Tfcp2 – Transcription factor CP2, Rattus norvegicus [A0A0G2JTJ9]

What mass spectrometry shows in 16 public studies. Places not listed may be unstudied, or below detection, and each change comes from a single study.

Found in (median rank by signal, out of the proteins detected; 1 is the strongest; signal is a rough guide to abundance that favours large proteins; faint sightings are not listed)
brain — no. 2100 of 3900 (1 study)
heart primordium — no. 3300 of 7200 (1 study)
neurointermediate lobe of pituitary — no. 3600 of 7400 (2 studies, 3100 to 4200)
INS-1 cells — no. 3000 of 5000 (1 study)
bone marrow mesenchymal stromal cells — no. 3800 of 7300 (1 study)
primitive heart tube — no. 3800 of 7100 (1 study)
INS-1E cells — no. 4600 of 10000 (1 study)
kidney — no. 3700 of 6500 (2 studies, 2900 to 4500)
glomerulus — no. 3600 of 6200 (1 study)
medial prefrontal cortex — no. 3100 of 4500 (1 study)
testis — no. 3500 of 5600 (1 study)
kidney tubules — no. 3700 of 5900 (1 study)
frontal cortex — no. 3800 of 5800 (2 studies, 3400 to 4200)
hippocampus — no. 5400 of 8500 (2 studies, 5300 to 5600)

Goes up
7-day myotubes vs undifferentiated myoblasts, in membrane-enriched fraction of rat L6 myoblast cell line differentiated into myotubes: 1.5-fold (n=3)

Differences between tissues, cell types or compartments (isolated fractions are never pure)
cytoplasm vs total lysate, in Rattus norvegicus INS-1E cells: 1.6-fold lower (n=3)